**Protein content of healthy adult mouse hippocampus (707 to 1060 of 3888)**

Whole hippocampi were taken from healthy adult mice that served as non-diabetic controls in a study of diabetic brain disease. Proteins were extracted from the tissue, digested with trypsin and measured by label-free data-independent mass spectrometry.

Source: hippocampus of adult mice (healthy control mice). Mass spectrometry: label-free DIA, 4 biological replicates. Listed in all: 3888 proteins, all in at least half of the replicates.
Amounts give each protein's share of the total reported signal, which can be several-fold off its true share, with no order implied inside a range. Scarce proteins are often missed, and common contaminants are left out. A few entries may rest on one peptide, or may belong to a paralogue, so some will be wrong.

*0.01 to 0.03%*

| Gene name | Protein id |
| --- | --- |
| Abhd12 | Q99LR1 |
| Abr | Q5SSL4 |
| Acaa2 | Q8BWT1 |
| Acadl | P51174 |
| Acat2 | Q8CAY6 |
| Acot1 | O55137 |
| Acot9 | Q9R0X4 |
| Acsbg1 | Q99PU5 |
| Acsl6 | Q91WC3 |
| Actr1a | P61164 |
| Add3 | Q9QYB5 |
| Adh5 | P28474 |
| Adk | P55264 |
| Adss2 | P46664 |
| Afg3l2 | Q8JZQ2 |
| Agap3 | Q8VHH5 |
| Ak3 | Q9WTP7 |
| Ak5 | Q920P5 |
| Alcam | Q61490 |
| Aldh1b1 | Q9CZS1 |
| Aldh1l1 | Q8R0Y6 |
| Amn1 | B8JKV0 |
| Anxa7 | Q07076 |
| Ap1b1 | O35643 |
| Apoa1 | Q00623 |
| Arf5 | P84084 |
| Arhgef2 | Q60875 |
| Arl6ip5 | Q8R5J9 |
| Arl8a | Q8VEH3 |
| Atp5mj | P56379 |
| Atp8a1 | P70704 |
| Bphl | Q8R164 |
| Bpnt1 | Q9Z0S1 |
| Brk1 | Q91VR8 |
| C1qbp | O35658 |
| Cadm4 | Q8R464 |
| Camk2g | Q923T9 |
| Caskin1 | Q6P9K8 |
| Cbr3 | Q8K354 |
| Cd200 | O54901 |
| Cd47 | Q61735 |
| Cdk5 | P49615 |
| Celf2 | Q9Z0H4 |
| Cfl2 | P45591 |
| Chmp4b | Q9D8B3 |
| Cops8 | Q8VBV7 |
| Coro1b | Q9WUM3 |
| Coro1c | Q9WUM4 |
| Coro2b | Q8BH44 |
| CPD | O75976 |
| Cpe | Q00493 |
| Crk | Q64010 |
| Cryab | P23927 |
| Csnk2a1 | Q60737 |
| Cspg5 | Q71M36 |
| Csrp1 | P97315 |
| Ctbp1 | O88712 |
| Ctbp2 | P56546 |
| Ctsd | P18242 |
| Cuta | Q9CQ89 |
| Cwc25 | Q9DBF7 |
| Cyb5b | Q9CQX2 |
| Dab2ip | Q3UHC7 |
| Dars1 | Q922B2 |
| Dbnl | Q62418 |
| Dctn1 | O08788 |
| Dctn3 | Q9Z0Y1 |
| Ddb1 | Q3U1J4 |
| Ddost | O54734 |
| Ddx3x | Q62167 |
| Ddx5 | Q61656 |
| Dgkb | Q6NS52 |
| Dhrs1 | Q99L04 |
| Diras2 | Q5PR73 |
| Dlg1 | Q811D0 |
| Dlg3 | P70175 |
| Dnaja2 | Q9QYJ0 |
| Dpysl5 | Q9EQF6 |
| Dtd1 | Q9DD18 |
| Dync1h1 | Q9JHU4 |
| Dync1i1 | O88485 |
| Dync1li1 | Q8R1Q8 |
| Dynll1 | P63168 |
| Eef1d | P57776 |
| Ehd3 | Q9QXY6 |
| Eif2s1 | Q6ZWX6 |
| Eif4a1 | P60843 |
| Eif4b | Q8BGD9 |
| Eif4g3 | Q80XI3 |
| Eif4h | Q9WUK2 |
| Eif5a | P63242 |
| Elavl1 | P70372 |
| Elob | P62869 |
| Enah | Q03173 |
| Epb41l2 | O70318 |
| Epdr1 | Q99M71 |
| Epha4 | Q03137 |
| EPHB2 | P29323 |
| Erc2 | Q6PH08 |
| Erh | P84089 |
| Erp29 | P57759 |
| Fahd2a | Q3TC72 |
| Fan1 | Q69ZT1 |
| Fdps | Q920E5 |
| Flot1 | O08917 |
| Flot2 | Q60634 |
| Gabbr2 | Q80T41 |
| Gad1 | P48318 |
| Ganab | Q8BHN3 |
| Gars1 | Q9CZD3 |
| Get3 | O54984 |
| Git1 | Q68FF6 |
| Gja1 | P23242 |
| Gk | Q64516 |
| Glod4 | Q9CPV4 |
| Glrx | Q9QUH0 |
| Gmps | Q3THK7 |
| Gna11 | P21278 |
| Gna13 | P27601 |
| Gng13 | Q9JMF3 |
| Gng3 | P63216 |
| Gng7 | Q61016 |
| Golga1 | Q9CW79 |
| Gpr158 | Q8C419 |
| Gps1 | Q99LD4 |
| Gpx4 | O70325 |
| Gria4 | Q9Z2W8 |
| Grm2 | Q14BI2 |
| H1-2 | P15864 |
| H1-5 | P43276 |
| Hadha | Q8BMS1 |
| Hdhd2 | Q3UGR5 |
| Hibadh | Q99L13 |
| Hnrnpa0 | Q9CX86 |
| Homer1 | Q9Z2Y3 |
| Hras | Q61411 |
| Hsd17b10 | O08756 |
| Hsd17b8 | P50171 |
| Hspa2 | P17156 |
| Hycc2 | Q8C729 |
| Hyou1 | Q9JKR6 |
| Iars2 | Q8BIJ6 |
| Ilf2 | Q9CXY6 |
| Iqsec1 | Q8R0S2 |
| Iqsec2 | Q5DU25 |
| Itpka | Q8R071 |
| Kcnd2 | Q9Z0V2 |
| Khdrbs1 | Q60749 |
| Kif1a | P33173 |
| Kif2a | P28740 |
| Kif5c | P28738 |
| Klc2 | O88448 |
| Lancl2 | Q9JJK2 |
| Letm1 | Q9Z2I0 |
| Lgalsl | Q8VED9 |
| Lin7c | O88952 |
| Lingo1 | Q9D1T0 |
| Lmnb1 | P14733 |
| Lrpprc | Q6PB66 |
| Lxn | P70202 |
| Lypla2 | Q9WTL7 |
| Macroh2a1 | Q9QZQ8 |
| Macroh2a2 | Q8CCK0 |
| Maoa | Q64133 |
| Map6d1 | Q14BB9 |
| Marcks | P26645 |
| Matr3 | Q8K310 |
| Mcu | Q3UMR5 |
| Me1 | P06801 |
| Mff | Q6PCP5 |
| Mpc2 | Q9D023 |
| Mpp2 | Q9WV34 |
| Mtarc2 | Q922Q1 |
| Mtcl3 | Q6NZL0 |
| Mthfd1 | Q922D8 |
| Mtx1 | P47802 |
| Myef2 | Q8C854 |
| Myl12b | Q3THE2 |
| Myo18a | Q9JMH9 |
| Naca | P70670 |
| Nars1 | Q8BP47 |
| Naxd | Q9CZ42 |
| Nbea | Q9EPN1 |
| Ncald | Q91X97 |
| Nckap1 | P28660 |
| Ncl | P09405 |
| Ndrg1 | Q62433 |
| Ndufa1 | O35683 |
| Ndufa11 | Q9D8B4 |
| Ndufa12 | Q7TMF3 |
| Ndufa7 | Q9Z1P6 |
| Ndufb1 | P0DN34 |
| Ndufb3 | Q9CQZ6 |
| Ndufb5 | Q9CQH3 |
| Ndufb9 | Q9CQJ8 |
| Ndufs4 | Q9CXZ1 |
| Ndufs6 | P52503 |
| Nebl | Q9DC07 |
| Nefh | P19246 |
| Nono | Q99K48 |
| Npm1 | Q61937 |
| Nrxn1 | Q9CS84 |
| Nt5c | Q9JM14 |
| Nt5dc3 | Q3UHB1 |
| Nup133 | Q8R0G9 |
| Oat | P29758 |
| Ociad2 | Q9D8W7 |
| Ola1 | Q9CZ30 |
| Oxr1 | Q4KMM3 |
| P4hb | P09103 |
| Pak3 | Q61036 |
| Pals2 | Q9JLB0 |
| Pccb | Q99MN9 |
| Pclo | Q9QYX7 |
| Pcyox1 | Q9CQF9 |
| Pdcd5 | P56812 |
| Pdia6 | Q922R8 |
| Pgd | Q9DCD0 |
| Pgls | Q9CQ60 |
| Pgm1 | Q9D0F9 |
| Phlpp1 | Q8CHE4 |
| Phpt1 | Q9DAK9 |
| Phyhipl | Q8BGT8 |
| Pitpnb | P53811 |
| Plppr4 | Q7TME0 |
| Por | P37040 |
| Ppfia3 | P60469 |
| Ppib | P24369 |
| Ppm1h | Q3UYC0 |
| Ppp1cc | P63087 |
| Ppp2r5e | Q61151 |
| Ppp5c | Q60676 |
| Praf2 | Q9JIG8 |
| Prkar2b | P31324 |
| Prnp | P04925 |
| Prrt2 | E9PUL5 |
| Prxl2a | Q9CYH2 |
| Psd3 | Q2PFD7 |
| Psma1 | Q9R1P4 |
| Psmb4 | P99026 |
| Psmb6 | Q60692 |
| Psmc3 | O88685 |
| Psmd11 | Q8BG32 |
| Psmd5 | Q8BJY1 |
| Ptk2b | Q9QVP9 |
| Ptma | P26350 |
| Ptms | Q9D0J8 |
| Ptprd | Q64487 |
| Purb | O35295 |
| Rab18 | P35293 |
| Rab35 | Q6PHN9 |
| Rab5a | Q9CQD1 |
| Rala | P63321 |
| Ranbp1 | P34022 |
| Rap1b | Q99JI6 |
| Rapgef2 | Q8CHG7 |
| Rasal1 | Q9Z268 |
| Rbmx | Q9WV02 |
| Rgs7 | O54829 |
| Rnh1 | Q91VI7 |
| Rock2 | P70336 |
| Rogdi | Q3TDK6 |
| Rpl12 | P35979 |
| Rpl13 | P47963 |
| Rpl15 | Q9CZM2 |
| Rpl22 | P67984 |
| Rpl29 | P47915 |
| Rpl3 | P27659 |
| Rpl31 | P62900 |
| Rpl36 | P47964 |
| Rpl38 | Q9JJI8 |
| Rpl5 | P47962 |
| Rpl6 | P47911 |
| Rpl7 | P14148 |
| Rpl8 | P62918 |
| Rplp0 | P14869 |
| Rplp2 | P99027 |
| Rps10 | P63325 |
| Rps12 | P63323 |
| Rps15a | P62245 |
| Rps19 | Q9CZX8 |
| Rps2 | P25444 |
| Rps21 | Q9CQR2 |
| Rps23 | P62267 |
| Rps25 | P62852 |
| Rps26 | P62855 |
| Rps3a | P97351 |
| Rps5 | P97461 |
| Rps6 | P62754 |
| Rps9 | Q6ZWN5 |
| Rufy3 | Q9D394 |
| S100b | P50114 |
| Sacs | Q9JLC8 |
| Sbf1 | Q6ZPE2 |
| Scai | Q8C8N2 |
| Scamp1 | Q8K021 |
| Sccpdh | Q8R127 |
| Scg2 | Q03517 |
| Scn2a | B1AWN6 |
| Sec22b | O08547 |
| Septin4 | P28661 |
| Septin9 | Q80UG5 |
| Sh3bgrl | Q9JJU8 |
| Shank1 | D3YZU1 |
| Shank3 | Q4ACU6 |
| Slc12a2 | P55012 |
| Slc27a4 | Q91VE0 |
| Slc2a3 | P32037 |
| Slc32a1 | O35633 |
| Slc6a17 | Q8BJI1 |
| Smdt1 | Q9DB10 |
| Snap47 | Q8R570 |
| Snrpe | P62305 |
| Snx3 | O70492 |
| Srcin1 | Q9QWI6 |
| Srm | Q64674 |
| Srr | Q9QZX7 |
| Srsf2 | Q62093 |
| Srsf4 | Q8VE97 |
| Srsf7 | Q8BL97 |
| Ssb | P32067 |
| Stum | Q0VBF8 |
| Stx12 | Q9ER00 |
| Sugt1 | Q9CX34 |
| Tardbp | Q921F2 |
| Tecr | Q9CY27 |
| Timm10 | P62073 |
| Timm13 | P62075 |
| Tmem65 | Q4VAE3 |
| Tmsb10 | Q6ZWY8 |
| Tollip | Q9QZ06 |
| Tomm5 | B1AXP6 |
| Tppp3 | Q9CRB6 |
| Tpt1 | P63028 |
| Tspan2 | Q922J6 |
| Ttyh1 | Q9D3A9 |
| Twf1 | Q91YR1 |
| Txnl1 | Q8CDN6 |
| Ube2l3 | P68037 |
| Ube2m | P61082 |
| Ube2v2 | Q9D2M8 |
| Ubqln1 | Q8R317 |
| Uchl3 | Q9JKB1 |
| Ugp2 | Q91ZJ5 |
| Usp14 | Q9JMA1 |
| Vapb | Q9QY76 |
| Vat1 | Q62465 |
| Vma21 | Q78T54 |
| Vps26a | P40336 |
| Vps26b | Q8C0E2 |
| Vta1 | Q9CR26 |
| Wars1 | P32921 |
| Wbp2 | P97765 |
| Wdr37 | Q8CBE3 |